## Rattus norvegicus Psd3 Pleckstrin and Sec7 domain containing 3

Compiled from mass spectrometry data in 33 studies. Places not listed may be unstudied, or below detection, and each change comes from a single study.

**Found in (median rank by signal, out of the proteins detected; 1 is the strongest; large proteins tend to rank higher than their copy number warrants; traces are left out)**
  medial prefrontal cortex  no. 180 of 4500 (1 study)
  neocortex  no. 330 of 3300 (1 study)
  visual cortex  no. 320 of 1900 (1 study)
  nucleus accumbens  no. 620 of 5900 (2 studies, 610 to 630)
  hippocampus  no. 590 of 4200 (10 studies, middle half 380 to 860)
  frontal cortex  no. 720 of 5800 (2 studies, 110 to 1300)
  medial amygdala  no. 690 of 4500 (1 study)
  cortical neurons  no. 780 of 4700 (1 study)
  cerebellum molecular layer  no. 1000 of 5100 (1 study)
  cerebral cortex  no. 1100 of 3900 (1 study)
  brain  no. 1100 of 3300 (5 studies, 380 to 1300)
  cerebellar white matter  no. 2000 of 4900 (1 study)
  spinal cord  no. 2800 of 6700 (2 studies, 2500 to 3000)
  trigeminal ganglion  no. 3300 of 4800 (1 study)
  INS-1E cells  no. 5600 of 10000 (1 study)
  neurointermediate lobe of pituitary  no. 5000 of 7800 (1 study)

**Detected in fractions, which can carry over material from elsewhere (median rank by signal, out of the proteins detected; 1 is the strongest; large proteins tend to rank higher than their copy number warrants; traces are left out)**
  frontal cortex, synaptosomes  no. 130 of 6700 (1 study)
  hippocampus, synaptoneurosomes  no. 510 of 3800 (1 study)
  brain, synaptic vesicles  no. 670 of 3200 (1 study)

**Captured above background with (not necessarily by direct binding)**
  wild-type 14-3-3 pull-down vs K49E mutant 14-3-3 pull-down, both with vehicle — GST-14-3-3 epsilon pull-downs from cortical neuron lysate of embryonic rats — quantified only in WT vehicle (n=3)

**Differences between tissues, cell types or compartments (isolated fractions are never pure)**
  synaptic vesicle fraction vs synaptosome fraction — Rattus norvegicus brain — 3.3× lower (n=3)
  brain vs liver — Rattus norvegicus — quantified only in brain (n=3)
  membrane fraction vs total lysate — Rattus norvegicus INS-1E cells — 1.7× lower (n=3)

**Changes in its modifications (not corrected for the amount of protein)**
  S481 and/or S490 phosphorylation (D4A404): DNP vs untreated — differentiated rat L6 myotubes — 2.2× lower (n=4)
  S481 and/or S490 phosphorylation (D4A404): aripiprazole vs untreated — differentiated rat L6 myotubes — 1.6× lower (n=4)
  S481 and/or S490 phosphorylation (D4A404): hyperosmotic stress vs untreated — differentiated rat L6 myotubes — 1.9× lower (n=3)